== TPM2 – Tropomyosin 2 in Canis lupus [A0A5F4C0D7] ==

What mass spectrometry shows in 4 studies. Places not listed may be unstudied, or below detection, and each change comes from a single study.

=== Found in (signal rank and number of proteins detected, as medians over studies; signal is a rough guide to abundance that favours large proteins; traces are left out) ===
  mammary tumor: #190 of 2000 (1 study)
  endothelial colony-forming cells: #1000 of 7200 (1 study)
  cerebrospinal fluid: #520 of 1000 (1 study)

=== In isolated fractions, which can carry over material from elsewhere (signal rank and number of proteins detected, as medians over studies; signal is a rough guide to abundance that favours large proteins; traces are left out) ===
  distal colon, mucus: #210 of 3600 (1 study)
  proximal colon, mucus: #200 of 3200 (1 study)
  jejunum, mucus: #220 of 3500 (1 study)
  duodenum, mucus: #230 of 3300 (1 study)
  cecum, mucus: #230 of 2700 (1 study)
  ileum, mucus: #310 of 3100 (1 study)